WFDC8 (WAP four-disulfide core domain protein 8) in Homo sapiens

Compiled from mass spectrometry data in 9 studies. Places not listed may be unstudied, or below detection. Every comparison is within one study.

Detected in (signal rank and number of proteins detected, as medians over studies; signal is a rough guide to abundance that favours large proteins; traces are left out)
sperm; no. 590 of 2600 (9 studies, middle half 360 to 670)
semen; no. 540 of 1800 (1 study)
seminal plasma; no. 520 of 780 (1 study)